## SF3A3 – Splicing factor 3a subunit 3, Gallus gallus

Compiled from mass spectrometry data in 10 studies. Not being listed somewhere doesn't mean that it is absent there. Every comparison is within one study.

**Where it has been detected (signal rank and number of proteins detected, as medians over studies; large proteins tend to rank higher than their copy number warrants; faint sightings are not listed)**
• brain  #270 of 6300 (1 study)
• chondrogenic micromass culture  #420 of 5900 (1 study)
• DT40 cells  #480 of 5100 (2 studies, 390 to 580)
• midbrain  #900 of 5800 (1 study)
• bursa of Fabricius (Gallus gallus with Reticuloendotheliosis virus)  #1700 of 5600 (1 study)
• liver  #1400 of 3300 (2 studies, 860 to 2000)

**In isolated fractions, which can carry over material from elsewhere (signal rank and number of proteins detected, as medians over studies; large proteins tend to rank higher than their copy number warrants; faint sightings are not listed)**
• cultured cells, chromosome scaffold  #49 of 300 (1 study)
• DT40 cells, chromatin  #270 of 4200 (1 study)

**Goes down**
• chondrogenic micromass cultures from chicken embryonic limb bud chondroprogenitor cells | day 15 vs day 1 of chondrogenic culture | 6.3× (n=3)
• chondrogenic micromass cultures from chicken embryonic limb bud chondroprogenitor cells | day 6 vs day 1 of chondrogenic culture | 7.1× (n=3)

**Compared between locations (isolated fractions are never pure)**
• Gallus gallus embryo cells | migrasomes (collagen) vs cell body | 2.6× lower (n=3)
• Gallus gallus embryo cells | migrasomes (trypsin) vs cell body | 2.6× lower (n=2)